## Rattus norvegicus Gbas Glioblastoma amplified sequence

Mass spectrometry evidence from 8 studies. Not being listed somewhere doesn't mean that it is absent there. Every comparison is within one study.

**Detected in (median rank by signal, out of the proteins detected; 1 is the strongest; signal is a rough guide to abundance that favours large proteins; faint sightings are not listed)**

* right ventricle: no. 150 of 5300 (1 study)
* left atrium: no. 190 of 5600 (1 study)
* left ventricle: no. 190 of 5400 (1 study)
* right atrium: no. 220 of 5700 (1 study)
* Sertoli cells: no. 970 of 4400 (1 study)
* oligodendrocyte precursor cells: no. 920 of 3400 (1 study)
* neurointermediate lobe of pituitary: no. 2500 of 7800 (1 study)
* spermatocytes: no. 1900 of 4300 (1 study)
* spermatids: no. 2100 of 4200 (1 study)
* R28 cells: no. 2500 of 4200 (1 study)

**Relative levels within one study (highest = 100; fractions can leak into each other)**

* right ventricle 100, left ventricle 72, left atrium 47, right atrium 41

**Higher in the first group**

* membrane-enriched fraction of rat L6 myoblast cell line differentiated into myotubes; 3 days of differentiation vs undifferentiated myoblasts: 1.6-fold (n=3)
* membrane-enriched fraction of rat L6 myoblast cell line differentiated into myotubes; 7-day myotubes vs undifferentiated myoblasts: 3-fold (n=3)

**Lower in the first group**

* neonatal rat ventricular myocytes in culture; Tbx18 transduction vs GFP transduction: 1.3-fold (n=5)

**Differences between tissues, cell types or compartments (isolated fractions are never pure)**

* Rattus norvegicus brain; synaptic vesicle fraction vs synaptosome fraction: 64-fold lower (n=3)
* heart tissue of rats; left atrium vs left ventricle: 1.5-fold lower (n=3)
* heart tissue of rats; right atrium vs right ventricle: 2.3-fold lower (n=3)